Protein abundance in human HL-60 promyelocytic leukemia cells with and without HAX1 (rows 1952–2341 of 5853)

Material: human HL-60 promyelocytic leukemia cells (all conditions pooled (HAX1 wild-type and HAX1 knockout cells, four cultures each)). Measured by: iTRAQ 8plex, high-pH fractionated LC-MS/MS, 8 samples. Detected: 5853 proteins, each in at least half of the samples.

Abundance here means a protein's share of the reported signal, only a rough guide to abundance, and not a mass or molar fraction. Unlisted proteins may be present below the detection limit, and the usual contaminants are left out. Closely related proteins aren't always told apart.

Mitotic checkpoint serine/threonine-protein kinase BUB1 (BUB1) [O43683]: 0.014%; Rho GTPase-activating protein 4 (ARHGAP4) [P98171]: 0.014%; Xaa-Pro dipeptidase (PEPD) [P12955]: 0.014%; Ribonuclease P protein subunit p30 (RPP30) [P78346]: 0.014%; Multifunctional procollagen lysine hydroxylase and glycosyltransferase LH3 (PLOD3) [O60568]: 0.014%; GA-binding protein alpha chain (GABPA) [Q06546]: 0.014%; Ankyrin repeat domain-containing protein 27 (ANKRD27) [Q96NW4]: 0.014%; Heat shock 70 kDa protein 14 (HSPA14) [Q0VDF9]: 0.014%; Chromodomain-helicase-DNA-binding protein 1 (CHD1) [O14646]: 0.014%; AT-rich interactive domain-containing protein 1B (ARID1B) [Q8NFD5]: 0.014%; Histone acetyltransferase KAT8 (KAT8) [Q9H7Z6]: 0.014%; DNA dC->dU-editing enzyme APOBEC-3B (APOBEC3B) [Q9UH17]: 0.014%; SCY1-like protein 2 (SCYL2) [Q6P3W7]: 0.014%; Signal-induced proliferation-associated protein 1 (SIPA1) [Q96FS4]: 0.014%; Low molecular weight phosphotyrosine protein phosphatase (ACP1) [P24666]: 0.014%; Structural maintenance of chromosomes protein 5 (SMC5) [Q8IY18]: 0.014%; Importin-11 (IPO11) [Q9UI26]: 0.014%; MOB kinase activator 1A (MOB1A/MOB1B) [Q9H8S9]: 0.014%.
Protein MEMO1 (MEMO1) [Q9Y316]: 0.014%; Exosome complex component RRP40 (EXOSC3) [Q9NQT5]: 0.014%; Maspardin (SPG21) [Q9NZD8]: 0.014%; Equilibrative nucleoside transporter 1 (SLC29A1) [Q99808]: 0.014%; Conserved oligomeric Golgi complex subunit 7 (COG7) [P83436]: 0.014%; Protein PAXX (PAXX) [Q9BUH6]: 0.014%; Exportin-6 (XPO6) [Q96QU8]: 0.014%; Dimethyladenosine transferase (DIMT1) [Q9UNQ2]: 0.014%; Hippocalcin-like protein 1 (HPCAL1/HPCA) [P37235]: 0.014%; Adenosine 5'-monophosphoramidase HINT1 (HINT1) [P49773]: 0.014%; PDZ and LIM domain protein 5 (PDLIM5) [Q96HC4]: 0.014%; Transcriptional regulator QRICH1 (QRICH1) [Q2TAL8]: 0.014%; Huntingtin (HTT) [P42858]: 0.014%; Histone-lysine N-methyltransferase 2A (KMT2A) [Q03164]: 0.014%; 55 kDa erythrocyte membrane protein (MPP1) [Q00013]: 0.014%; Alpha-adducin (ADD1) [P35611]: 0.014%; CDKN2A-interacting protein (CDKN2AIP) [Q9NXV6]: 0.014%; DNA replication complex GINS protein PSF1 (GINS1) [Q14691]: 0.014%.
Adhesion G protein-coupled receptor E5 (ADGRE5) [P48960]: 0.014%; Rac GTPase-activating protein 1 (RACGAP1) [Q9H0H5]: 0.014%; Nuclear receptor-binding protein (NRBP1) [Q9UHY1]: 0.014%; Transcriptional repressor p66-beta (GATAD2B) [Q8WXI9]: 0.014%; SURP and G-patch domain-containing protein 2 (SUGP2) [Q8IX01]: 0.014%; 3'-5' RNA helicase YTHDC2 (YTHDC2) [Q9H6S0]: 0.014%; PDZ and LIM domain protein 7 (PDLIM7) [Q9NR12]: 0.014%; Pre-mRNA-splicing factor RBM22 (RBM22) [Q9NW64]: 0.014%; Integrin-linked kinase-associated serine/threonine phosphatase 2C (ILKAP) [Q9H0C8]: 0.014%; Ribosome biogenesis protein NOP53 (NOP53) [Q9NZM5]: 0.014%; 5'-AMP-activated protein kinase catalytic subunit alpha-1 (PRKAA1) [Q13131]: 0.014%; FAST kinase domain-containing protein 2, mitochondrial (FASTKD2) [Q9NYY8]: 0.014%; Survival of motor neuron-related-splicing factor 30 (SMNDC1) [O75940]: 0.014%; Small ribosomal subunit protein uS9m (MRPS9) [P82933]: 0.014%; Mediator of RNA polymerase II transcription subunit 23 (MED23) [Q9ULK4]: 0.014%; Ubiquitin carboxyl-terminal hydrolase 13 (USP13) [Q92995]: 0.014%; Small ribosomal subunit protein eS26 (RPS26/RPS26P11) [P62854]: 0.014%; Large ribosomal subunit protein uL4m (MRPL4) [Q9BYD3]: 0.014%.
Large ribosomal subunit protein mL45 (MRPL45) [Q9BRJ2]: 0.014%; Protein O-glucosyltransferase 3 (POGLUT3) [Q7Z4H8]: 0.014%; pre-mRNA 3' end processing protein WDR33 (WDR33) [Q9C0J8]: 0.014%; 17S U2 SnRNP complex component HTATSF1 (HTATSF1) [O43719]: 0.014%; Surfeit locus protein 6 (SURF6) [O75683]: 0.014%; 3-mercaptopyruvate sulfurtransferase (MPST) [P25325]: 0.014%; Signal peptide peptidase (HM13) [Q8TCT9]: 0.014%; Metaxin-1 (MTX1) [Q13505]: 0.014%; Large ribosomal subunit protein uL3m (MRPL3) [P09001]: 0.014%; SEC23-interacting protein (SEC23IP) [Q9Y6Y8]: 0.014%; Nuclear factor related to kappa-B-binding protein (NFRKB) [Q6P4R8]: 0.014%; Presequence protease, mitochondrial (PITRM1) [Q5JRX3]: 0.014%; Carbonic anhydrase 2 (CA2) [P00918]: 0.014%; Echinoderm microtubule-associated protein-like 3 (EML3) [Q32P44]: 0.014%; Protein ZNRD2 (ZNRD2) [O60232]: 0.014%; Origin recognition complex subunit 5 (ORC5) [O43913]: 0.014%; Small ribosomal subunit protein mS23 (MRPS23) [Q9Y3D9]: 0.014%; ATPase family AAA domain-containing protein 3B (ATAD3B) [Q5T9A4]: 0.014%.
Cytosolic Fe-S cluster assembly factor NUBP2 (NUBP2) [Q9Y5Y2]: 0.014%; Large ribosomal subunit protein eL22 (RPL22) [P35268]: 0.014%; Mitochondrial genome maintenance exonuclease 1 (MGME1) [Q9BQP7]: 0.014%; Translocation protein SEC62 (SEC62) [Q99442]: 0.014%; Golgi-associated PDZ and coiled-coil motif-containing protein (GOPC) [Q9HD26]: 0.014%; Ubiquitin-like modifier-activating enzyme 5 (UBA5) [Q9GZZ9]: 0.014%; 3-hydroxyisobutyryl-CoA hydrolase, mitochondrial (HIBCH) [Q6NVY1]: 0.014%; Linker for activation of T-cells family member 2 (LAT2) [Q9GZY6]: 0.014%; ATP-dependent RNA helicase DDX55 (DDX55) [Q8NHQ9]: 0.014%; Protein S100-A4 (S100A4) [P26447]: 0.014%; Scaffold attachment factor B2 (SAFB2) [Q14151]: 0.014%; Programmed cell death protein 5 (PDCD5) [O14737]: 0.014%; Pyrroline-5-carboxylate reductase 2 (PYCR2) [Q96C36]: 0.014%; GPI-anchor transamidase component PIGS (PIGS) [Q96S52]: 0.014%; Eukaryotic translation initiation factor 1A, X-chromosomal (EIF1AX/EIF1AY) [P47813]: 0.014%; Glycine cleavage system H protein, mitochondrial (GCSH) [P23434]: 0.014%; CCR4-NOT transcription complex subunit 3 (CNOT3) [O75175]: 0.014%; RNA-binding protein 25 (RBM25) [P49756]: 0.013%.
Coiled-coil domain-containing protein 6 (CCDC6) [Q16204]: 0.013%; Exosome complex component RRP43 (EXOSC8) [Q96B26]: 0.013%; DDB1- and CUL4-associated factor 13 (DCAF13) [Q9NV06]: 0.013%; Protein transport protein Sec23A (SEC23A) [Q15436]: 0.013%; Large ribosomal subunit protein uL29m (MRPL47) [Q9HD33]: 0.013%; Caspase recruitment domain-containing protein 9 (CARD9) [Q9H257]: 0.013%; ATP synthase F(0) complex subunit j, mitochondrial (ATP5MJ) [P56378]: 0.013%; Bromodomain adjacent to zinc finger domain protein 2A (BAZ2A) [Q9UIF9]: 0.013%; Serine/threonine-protein phosphatase 6 regulatory subunit 1 (PPP6R1) [Q9UPN7]: 0.013%; Pyruvate dehydrogenase protein X component, mitochondrial (PDHX) [O00330]: 0.013%; Protein OS-9 (OS9) [Q13438]: 0.013%; Integrator complex subunit 11 (INTS11) [Q5TA45]: 0.013%; Nucleolar protein 16 (NOP16) [Q9Y3C1]: 0.013%; Queuine tRNA-ribosyltransferase catalytic subunit 1 (QTRT1) [Q9BXR0]: 0.013%; MAP7 domain-containing protein 3 (MAP7D3) [Q8IWC1]: 0.013%; Constitutive coactivator of peroxisome proliferator-activated receptor gamma (FAM120B) [Q96EK7]: 0.013%; COMM domain-containing protein 3 (COMMD3) [Q9UBI1]: 0.013%; Transmembrane protein 209 (TMEM209) [Q96SK2]: 0.013%.
ETS-related transcription factor Elf-1 (ELF1) [P32519]: 0.013%; Zinc finger CCCH domain-containing protein 18 (ZC3H18) [Q86VM9]: 0.013%; 5-hydroxymethyl-dUMP N-hydrolase (DNPH1) [O43598]: 0.013%; Iron-sulfur clusters transporter ABCB7, mitochondrial (ABCB7) [O75027]: 0.013%; Ras-related protein Rab-35 (RAB35) [Q15286]: 0.013%; tRNA (guanine(27)-N(2))-dimethyltransferase (TRMT1L) [Q7Z2T5]: 0.013%; Muscleblind-like protein 1 (MBNL1) [Q9NR56]: 0.013%; Adapter SH3BGRL (SH3BGRL) [O75368]: 0.013%; Disks large-associated protein 5 (DLGAP5) [Q15398]: 0.013%; Nucleolar protein 9 (NOP9) [Q86U38]: 0.013%; 26S proteasome non-ATPase regulatory subunit 10 (PSMD10) [O75832]: 0.013%; tRNA (34-2'-O)-methyltransferase regulator WDR6 (WDR6) [Q9NNW5]: 0.013%; Galactokinase (GALK1) [P51570]: 0.013%; DNA replication complex GINS protein PSF3 (GINS3) [Q9BRX5]: 0.013%; Serine palmitoyltransferase 1 (SPTLC1) [O15269]: 0.013%; SUN domain-containing protein 1 (SUN1) [O94901]: 0.013%; NEDD8-conjugating enzyme Ubc12 (UBE2M) [P61081]: 0.013%; Prefoldin subunit 2 (PFDN2) [Q9UHV9]: 0.013%.
Lanosterol 14-alpha demethylase (CYP51A1) [Q16850]: 0.013%; Switch-associated protein 70 (SWAP70) [Q9UH65]: 0.013%; Mitofusin-2 (MFN2) [O95140]: 0.013%; Ubiquitin-protein ligase E3C (UBE3C) [Q15386]: 0.013%; TBC1 domain family member 15 (TBC1D15) [Q8TC07]: 0.013%; Serpin H1 (SERPINH1) [P50454]: 0.013%; N(6)-adenosine-methyltransferase non-catalytic subunit METTL14 (METTL14) [Q9HCE5]: 0.013%; m7GpppX diphosphatase (DCPS) [Q96C86]: 0.013%; Microsomal glutathione S-transferase 1 (MGST1) [P10620]: 0.013%; Astrocytic phosphoprotein PEA-15 (PEA15) [Q15121]: 0.013%; Ribonuclease H2 subunit C (RNASEH2C) [Q8TDP1]: 0.013%; Rho GTPase-activating protein 35 (ARHGAP35) [Q9NRY4]: 0.013%; WD repeat-containing protein 44 (WDR44) [Q5JSH3]: 0.013%; Large ribosomal subunit protein mL64 (GADD45GIP1) [Q8TAE8]: 0.013%; Aldehyde dehydrogenase family 16 member A1 (ALDH16A1) [Q8IZ83]: 0.013%; Probable rRNA-processing protein EBP2 (EBNA1BP2) [Q99848]: 0.013%; Gephyrin (GPHN) [Q9NQX3]: 0.013%; Ras-responsive element-binding protein 1 (RREB1) [Q92766]: 0.013%.
Thiopurine S-methyltransferase (TPMT) [P51580]: 0.013%; NHL repeat-containing protein 2 (NHLRC2) [Q8NBF2]: 0.013%; Protein LZIC (LZIC) [Q8WZA0]: 0.013%; Large ribosomal subunit protein mL44 (MRPL44) [Q9H9J2]: 0.013%; Gamma-soluble NSF attachment protein (NAPG) [Q99747]: 0.013%; N-terminal kinase-like protein (SCYL1) [Q96KG9]: 0.013%; SWI/SNF-related matrix-associated actin-dependent regulator of chromatin subfamily D member 2 (SMARCD2) [Q92925]: 0.013%; Gametocyte-specific factor 1 (GTSF1) [Q8WW33]: 0.013%; Platelet-activating factor acetylhydrolase IB subunit beta (PAFAH1B1) [P43034]: 0.013%; ATPase family gene 2 protein homolog A (AFG2A) [Q8NB90]: 0.013%; Integrator complex subunit 7 (INTS7) [Q9NVH2]: 0.013%; Eukaryotic translation elongation factor 1 epsilon-1 (EEF1E1) [O43324]: 0.013%; Zinc finger MYM-type protein 2 (ZMYM2) [Q9UBW7]: 0.013%; Cell division cycle-associated protein 2 (CDCA2) [Q69YH5]: 0.013%; Friend leukemia integration 1 transcription factor (FLI1) [Q01543]: 0.013%; Small nuclear ribonucleoprotein F (SNRPF) [P62306]: 0.013%; Proteasome assembly chaperone 2 (PSMG2) [Q969U7]: 0.013%; Haloacid dehalogenase-like hydrolase domain-containing 5 (HDHD5) [Q9BXW7]: 0.013%.
Protein-tyrosine kinase 2-beta (PTK2B) [Q14289]: 0.013%; RNA polymerase II-associated factor 1 homolog (PAF1) [Q8N7H5]: 0.013%; CWF19-like protein 1 (CWF19L1) [Q69YN2]: 0.013%; NADH dehydrogenase [ubiquinone] flavoprotein 2, mitochondrial (NDUFV2) [P19404]: 0.013%; ADP-ribosylation factor-like protein 1 (ARL1) [P40616]: 0.013%; Diphthine methyl ester synthase (DPH5) [Q9H2P9]: 0.013%; Protein LTV1 homolog (LTV1) [Q96GA3]: 0.013%; Protein virilizer homolog (VIRMA) [Q69YN4]: 0.013%; Ubiquitin-conjugating enzyme E2 C (UBE2C) [O00762]: 0.013%; Torsin-1A (TOR1A) [O14656]: 0.013%; PAX3- and PAX7-binding protein 1 (PAXBP1) [Q9Y5B6]: 0.013%; Mitochondrial import inner membrane translocase subunit TIM50 (TIMM50) [Q3ZCQ8]: 0.013%; Branched-chain-amino-acid aminotransferase, mitochondrial (BCAT2) [O15382]: 0.013%; Caspase recruitment domain-containing protein 8 (CARD8) [Q9Y2G2]: 0.013%; Cytokine-like nuclear factor N-PAC (GLYR1) [Q49A26]: 0.013%; Transforming acidic coiled-coil-containing protein 1 (TACC1) [O75410]: 0.013%; Dynactin subunit 4 (DCTN4) [Q9UJW0]: 0.013%; Small ribosomal subunit protein eS21 (RPS21) [P63220]: 0.013%.
3-ketoacyl-CoA thiolase, peroxisomal (ACAA1) [P09110]: 0.013%; Sigma non-opioid intracellular receptor 1 (SIGMAR1) [Q99720]: 0.013%; Armadillo repeat-containing protein 10 (ARMC10) [Q8N2F6]: 0.013%; LEM domain-containing protein 2 (LEMD2) [Q8NC56]: 0.013%; Rho GTPase-activating protein 17 (ARHGAP17) [Q68EM7]: 0.013%; C-terminal-binding protein 1 (CTBP1) [Q13363]: 0.013%; tRNA (guanine(37)-N(1))-methyltransferase (TRMT5) [Q32P41]: 0.013%; WD repeat-containing protein 74 (WDR74) [Q6RFH5]: 0.013%; CWF19-like protein 2 (CWF19L2) [Q2TBE0]: 0.013%; Transformer-2 protein homolog beta (TRA2B) [P62995]: 0.013%; Sorting nexin-12 (SNX12) [Q9UMY4]: 0.013%; Large ribosomal subunit protein uL13m (MRPL13) [Q9BYD1]: 0.013%; Leucine zipper protein 1 (LUZP1) [Q86V48]: 0.013%; Procollagen-lysine,2-oxoglutarate 5-dioxygenase 1 (PLOD1) [Q02809]: 0.013%; Cleavage stimulation factor subunit 1 (CSTF1) [Q05048]: 0.013%; Protein scribble homolog (SCRIB) [Q14160]: 0.013%; V-type proton ATPase subunit d 1 (ATP6V0D1) [P61421]: 0.013%; Zinc finger protein 516 (ZNF516) [Q92618]: 0.013%.
Cyclin-T1 (CCNT1) [O60563]: 0.013%; Integrator complex subunit 2 (INTS2) [Q9H0H0]: 0.013%; Late secretory pathway protein AVL9 homolog (AVL9) [Q8NBF6]: 0.013%; Ubiquitin-associated domain-containing protein 1 (UBAC1) [Q9BSL1]: 0.013%; Zinc finger protein RFP (TRIM27) [P14373]: 0.013%; Reticulocalbin-1 (RCN1) [Q15293]: 0.013%; Enoyl-CoA delta isomerase 1, mitochondrial (ECI1) [P42126]: 0.013%; Acireductone dioxygenase (ADI1) [Q9BV57]: 0.013%; Glomulin (GLMN) [Q92990]: 0.013%; Mitogen-activated protein kinase 14 (MAPK14) [Q16539]: 0.013%; Protein HGH1 homolog (HGH1) [Q9BTY7]: 0.013%; DNA-directed RNA polymerase III subunit RPC2 (POLR3B) [Q9NW08]: 0.013%; KH domain-containing RNA-binding protein QKI (QKI) [Q96PU8]: 0.013%; Neurobeachin-like protein 2 (NBEAL2) [Q6ZNJ1]: 0.013%; Sorting nexin-5 (SNX5) [Q9Y5X3]: 0.013%; Myeloid-derived growth factor (MYDGF) [Q969H8]: 0.013%; Guanine nucleotide-binding protein G(q) subunit alpha (GNAQ) [P50148]: 0.013%; Ester hydrolase C11orf54 (C11orf54) [Q9H0W9]: 0.013%.
Regulator of nonsense transcripts 2 (UPF2) [Q9HAU5]: 0.013%; Transmembrane protein 201 (TMEM201) [Q5SNT2]: 0.013%; Zinc finger HIT domain-containing protein 2 (ZNHIT2) [Q9UHR6]: 0.013%; Nectin-1 (NECTIN1) [Q15223]: 0.013%; NADH dehydrogenase [ubiquinone] iron-sulfur protein 8, mitochondrial (NDUFS8) [O00217]: 0.013%; Cytochrome c oxidase subunit 5B, mitochondrial (COX5B) [P10606]: 0.013%; Protein KRI1 homolog (KRI1) [Q8N9T8]: 0.013%; Emerin (EMD) [P50402]: 0.013%; Survival motor neuron protein (SMN1) [Q16637]: 0.013%; Large ribosomal subunit protein uL22m (MRPL22) [Q9NWU5]: 0.013%; Small ribosomal subunit protein mS22 (MRPS22) [P82650]: 0.013%; Aurora kinase A (AURKA) [O14965]: 0.013%; Transcription factor BTF3 homolog 4 (BTF3L4) [Q96K17]: 0.013%; Large ribosomal subunit protein eL33 (RPL35A) [P18077]: 0.013%; Pre-mRNA-splicing factor ISY1 homolog (ISY1) [Q9ULR0]: 0.013%; Tonsoku-like protein (TONSL) [Q96HA7]: 0.013%; Actin-related protein 2/3 complex subunit 5-like protein (ARPC5L) [Q9BPX5]: 0.013%; Zinc finger protein 512 (ZNF512) [Q96ME7]: 0.013%.
LIM domain and actin-binding protein 1 (LIMA1) [Q9UHB6]: 0.013%; 2',3'-cyclic-nucleotide 3'-phosphodiesterase (CNP) [P09543]: 0.013%; Activating signal cointegrator 1 (TRIP4) [Q15650]: 0.013%; Glycogen [starch] synthase, muscle (GYS1) [P13807]: 0.013%; Ankyrin repeat and LEM domain-containing protein 2 (ANKLE2) [Q86XL3]: 0.013%; KRR1 small subunit processome component homolog (KRR1) [Q13601]: 0.013%; Protein phosphatase 1B (PPM1B) [O75688]: 0.013%; Casein kinase I isoform alpha (CSNK1A1) [P48729]: 0.012%; DCC-interacting protein 13-alpha (APPL1) [Q9UKG1]: 0.012%; Mediator of RNA polymerase II transcription subunit 27 (MED27) [Q6P2C8]: 0.012%; Rab-like protein 6 (RABL6) [Q3YEC7]: 0.012%; FH1/FH2 domain-containing protein 1 (FHOD1) [Q9Y613]: 0.012%; Outer kinetochore KNL1 complex subunit KNL1 (KNL1) [Q8NG31]: 0.012%; Arf-GAP with Rho-GAP domain, ANK repeat and PH domain-containing protein 1 (ARAP1) [Q96P48]: 0.012%; G2/mitotic-specific cyclin-B1 (CCNB1) [P14635]: 0.012%; Dihydrolipoyllysine-residue succinyltransferase component of 2-oxoglutarate dehydrogenase complex, mitochondrial (DLST) [P36957]: 0.012%; DNA-3-methyladenine glycosylase (MPG) [P29372]: 0.012%; Microtubule-associated protein RP/EB family member 2 (MAPRE2) [Q15555]: 0.012%.
F-actin-capping protein subunit alpha-2 (CAPZA2) [P47755]: 0.012%; Cytoplasmic 60S subunit biogenesis factor ZNF622 (ZNF622) [Q969S3]: 0.012%; 4-hydroxyphenylpyruvate dioxygenase-like protein (HPDL) [Q96IR7]: 0.012%; NADPH:adrenodoxin oxidoreductase, mitochondrial (FDXR) [P22570]: 0.012%; Gamma-taxilin (TXLNG) [Q9NUQ3]: 0.012%; Mediator of RNA polymerase II transcription subunit 12 (MED12) [Q93074]: 0.012%; NADH dehydrogenase [ubiquinone] iron-sulfur protein 3, mitochondrial (NDUFS3) [O75489]: 0.012%; Inhibitor of nuclear factor kappa-B kinase subunit beta (IKBKB) [O14920]: 0.012%; Protein LLP homolog (LLPH) [Q9BRT6]: 0.012%; Eosinophil peroxidase (EPX) [P11678]: 0.012%; Cyclic GMP-AMP synthase (CGAS) [Q8N884]: 0.012%; Origin recognition complex subunit 3 (ORC3) [Q9UBD5]: 0.012%; mRNA export factor GLE1 (GLE1) [Q53GS7]: 0.012%; Transcription initiation factor TFIID subunit 4 (TAF4) [O00268]: 0.012%; 26S proteasome non-ATPase regulatory subunit 9 (PSMD9) [O00233]: 0.012%; Conserved oligomeric Golgi complex subunit 1 (COG1) [Q8WTW3]: 0.012%; Polyglutamine-binding protein 1 (PQBP1) [O60828]: 0.012%; Rho guanine nucleotide exchange factor 7 (ARHGEF7) [Q14155]: 0.012%.
Fibrillin-2 (FBN2) [P35556]: 0.012%; Ras-related protein Rab-5B (RAB5B) [P61020]: 0.012%; RNA-binding protein PNO1 (PNO1) [Q9NRX1]: 0.012%; Leucine-rich repeat and calponin homology domain-containing protein 4 (LRCH4) [O75427]: 0.012%; Pseudouridylate synthase RPUSD2 (RPUSD2) [Q8IZ73]: 0.012%; Retinoid-inducible serine carboxypeptidase (SCPEP1) [Q9HB40]: 0.012%; Cyclin-dependent kinase 2 (CDK2) [P24941]: 0.012%; Intermembrane lipid transfer protein VPS13C (VPS13C) [Q709C8]: 0.012%; DnaJ homolog subfamily A member 3, mitochondrial (DNAJA3) [Q96EY1]: 0.012%; Borealin (CDCA8) [Q53HL2]: 0.012%; Inhibitor of Bruton tyrosine kinase (IBTK) [Q9P2D0]: 0.012%; Large ribosomal subunit protein bL17m (MRPL17) [Q9NRX2]: 0.012%; ADP-ribosylation factor GTPase-activating protein 1 (ARFGAP1) [Q8N6T3]: 0.012%; Cytochrome b5 type B (CYB5B) [O43169]: 0.012%; Protein MAK16 homolog (MAK16) [Q9BXY0]: 0.012%; ARF GTPase-activating protein GIT2 (GIT2) [Q14161]: 0.012%; Protein canopy homolog 3 (CNPY3) [Q9BT09]: 0.012%; Acidic fibroblast growth factor intracellular-binding protein (FIBP) [O43427]: 0.012%.
U6 snRNA-associated Sm-like protein LSm8 (LSM8) [O95777]: 0.012%; BH3-interacting domain death agonist (BID) [P55957]: 0.012%; Phosphomevalonate kinase (PMVK) [Q15126]: 0.012%; Medium-chain specific acyl-CoA dehydrogenase, mitochondrial (ACADM) [P11310]: 0.012%; Eukaryotic translation initiation factor 6 (EIF6) [P56537]: 0.012%; Serine/threonine-protein kinase RIO3 (RIOK3) [O14730]: 0.012%; Calpain-7 (CAPN7) [Q9Y6W3]: 0.012%; Protein TFG (TFG) [Q92734]: 0.012%; Lipid droplet-regulating VLDL assembly factor AUP1 (AUP1) [Q9Y679]: 0.012%; Prolyl 4-hydroxylase subunit alpha-1 (P4HA1) [P13674]: 0.012%; Large ribosomal subunit protein mL62 (MRPL58) [Q14197]: 0.012%; Transmembrane protein 214 (TMEM214) [Q6NUQ4]: 0.012%; CAAX prenyl protease 1 homolog (ZMPSTE24) [O75844]: 0.012%; Ribosomal protein uL30-like (RPL7L1) [Q6DKI1]: 0.012%; AP-1 complex subunit gamma-like 2 (AP1G2) [O75843]: 0.012%; M-phase phosphoprotein 6 (MPHOSPH6) [Q99547]: 0.012%; Transmembrane 9 superfamily member 3 (TM9SF3) [Q9HD45]: 0.012%; Serine/threonine-protein kinase ATR (ATR) [Q13535]: 0.012%.
Small kinetochore-associated protein (KNSTRN) [Q9Y448]: 0.012%; Interferon regulatory factor 2-binding protein 1 (IRF2BP1) [Q8IU81]: 0.012%; Tax1-binding protein 1 (TAX1BP1) [Q86VP1]: 0.012%; Ras-related protein Rab-10 (RAB10) [P61026]: 0.012%; E3 ubiquitin-protein ligase ARIH1 (ARIH1) [Q9Y4X5]: 0.012%; La-related protein 4 (LARP4) [Q71RC2]: 0.012%; Integrator complex subunit 3 (INTS3) [Q68E01]: 0.012%; Protein LSM14 homolog B (LSM14B) [Q9BX40]: 0.012%; Nucleus accumbens-associated protein 1 (NACC1) [Q96RE7]: 0.012%; PML-RARA-regulated adapter molecule 1 (PRAM1) [Q96QH2]: 0.012%; Pyridoxal phosphate homeostasis protein (PLPBP) [O94903]: 0.012%; RNA polymerase-associated protein LEO1 (LEO1) [Q8WVC0]: 0.012%; V-type proton ATPase subunit C 1 (ATP6V1C1) [P21283]: 0.012%; Bifunctional coenzyme A synthase (COASY) [Q13057]: 0.012%; NudC domain-containing protein 3 (NUDCD3) [Q8IVD9]: 0.012%; Dimethyladenosine transferase 1, mitochondrial (TFB1M) [Q8WVM0]: 0.012%; Protein NDRG3 (NDRG3) [Q9UGV2]: 0.012%; COP9 signalosome complex subunit 6 (COPS6) [Q7L5N1]: 0.012%.
PH-interacting protein (PHIP) [Q8WWQ0]: 0.012%; Trafficking protein particle complex subunit 11 (TRAPPC11) [Q7Z392]: 0.012%; Protein DOP1B (DOP1B) [Q9Y3R5]: 0.012%; Ubiquitin-like protein ISG15 (ISG15) [P05161]: 0.012%; Vacuolar protein sorting-associated protein 33B (VPS33B) [Q9H267]: 0.012%; Jupiter microtubule associated homolog 2 (JPT2) [Q9H910]: 0.012%; Striatin (STRN) [O43815]: 0.012%; Peroxiredoxin-5, mitochondrial (PRDX5) [P30044]: 0.012%; Ubiquitin carboxyl-terminal hydrolase 25 (USP25) [Q9UHP3]: 0.012%; Sideroflexin-1 (SFXN1) [Q9H9B4]: 0.012%; Proteasome inhibitor PI31 subunit (PSMF1) [Q92530]: 0.012%; Transmembrane protein 192 (TMEM192) [Q8IY95]: 0.012%; Protein transport protein Sec61 subunit alpha isoform 1 (SEC61A1) [P61619]: 0.012%; Cytochrome c oxidase subunit 7A2, mitochondrial (COX7A2) [P14406]: 0.012%; Neutrophil cytosol factor 1 (NCF1/NCF1C/NCF1B) [P14598]: 0.012%; Mitochondrial adenyl nucleotide antiporter SLC25A24 (SLC25A24) [Q6NUK1]: 0.012%; 26S proteasome non-ATPase regulatory subunit 14 (PSMD14) [O00487]: 0.012%; Proteasome assembly chaperone 1 (PSMG1) [O95456]: 0.012%.
Nitric oxide-associated protein 1 (NOA1) [Q8NC60]: 0.012%; WD repeat-containing protein 18 (WDR18) [Q9BV38]: 0.012%; Heparan sulfate 2-O-sulfotransferase 1 (HS2ST1) [Q7LGA3]: 0.012%; Aspartyl/asparaginyl beta-hydroxylase (ASPH) [Q12797]: 0.012%; Developmentally-regulated GTP-binding protein 2 (DRG2) [P55039]: 0.012%; Thioredoxin domain-containing protein 12 (TXNDC12) [O95881]: 0.012%; DnaJ homolog subfamily B member 6 (DNAJB6) [O75190]: 0.012%; Rho GTPase-activating protein 25 (ARHGAP25) [P42331]: 0.012%; Glucosamine 6-phosphate N-acetyltransferase (GNPNAT1) [Q96EK6]: 0.012%; Ras-related protein Rab-5A (RAB5A) [P20339]: 0.012%; Sec1 family domain-containing protein 2 (SCFD2) [Q8WU76]: 0.012%; Zinc finger protein ubi-d4 (DPF2) [Q92785]: 0.012%; Nuclear pore glycoprotein p62 (NUP62) [P37198]: 0.012%; NADH dehydrogenase [ubiquinone] 1 beta subcomplex subunit 7 (NDUFB7) [P17568]: 0.012%; Ras-related protein Rap-2b (RAP2B) [P61225]: 0.012%; Persulfide dioxygenase ETHE1, mitochondrial (ETHE1) [O95571]: 0.012%; Deubiquitinating protein VCPIP1 (VCPIP1) [Q96JH7]: 0.012%; Transportin-2 (TNPO2) [O14787]: 0.012%.
Protein FAM98A (FAM98A) [Q8NCA5]: 0.012%; Tubulin-specific chaperone C (TBCC) [Q15814]: 0.012%; HEAT repeat-containing protein 5B (HEATR5B) [Q9P2D3]: 0.012%; E3 ubiquitin-protein ligase CHIP (STUB1) [Q9UNE7]: 0.012%; Major facilitator superfamily domain-containing protein 10 (MFSD10) [Q14728]: 0.012%; Charged multivesicular body protein 4b (CHMP4B) [Q9H444]: 0.012%; Dynein light chain 1, cytoplasmic (DYNLL1) [P63167]: 0.012%; 4'-phosphopantetheine phosphatase (PANK4) [Q9NVE7]: 0.012%; Melanoma-associated antigen D2 (MAGED2) [Q9UNF1]: 0.012%; Serine/arginine-rich splicing factor 6 (SRSF6) [Q13247]: 0.012%; Translation initiation factor eIF2B subunit beta (EIF2B2) [P49770]: 0.012%; Dedicator of cytokinesis protein 11 (DOCK11) [Q5JSL3]: 0.012%; Cytoskeleton-associated protein 2 (CKAP2) [Q8WWK9]: 0.012%; CD2 antigen cytoplasmic tail-binding protein 2 (CD2BP2) [O95400]: 0.012%; Probable ATP-dependent RNA helicase DHX35 (DHX35) [Q9H5Z1]: 0.012%; Damage-control phosphatase ARMT1 (ARMT1) [Q9H993]: 0.012%; Core-binding factor subunit beta (CBFB) [Q13951]: 0.012%; Mitogen-activated protein kinase kinase kinase kinase 5 (MAP4K5) [Q9Y4K4]: 0.012%.
Large ribosomal subunit protein eL29 (RPL29) [P47914]: 0.012%; RAC-beta serine/threonine-protein kinase (AKT2) [P31751]: 0.012%; Peptidyl-prolyl cis-trans isomerase NIMA-interacting 4 (PIN4) [Q9Y237]: 0.012%; Nondiscriminating glutamyl-tRNA synthetase EARS2, mitochondrial (EARS2) [Q5JPH6]: 0.012%; Citron Rho-interacting kinase (CIT) [O14578]: 0.012%; GTP-binding protein Rheb (RHEB) [Q15382]: 0.012%; Reticulocalbin-2 (RCN2) [Q14257]: 0.012%; Megakaryocyte-associated tyrosine-protein kinase (MATK) [P42679]: 0.012%; Lipid scramblase CLPTM1L (CLPTM1L) [Q96KA5]: 0.012%; CXXC-type zinc finger protein 1 (CXXC1) [Q9P0U4]: 0.012%; RCC1-like G exchanging factor-like protein (RCC1L) [Q96I51]: 0.012%; Cyclin-dependent kinase 9 (CDK9) [P50750]: 0.012%.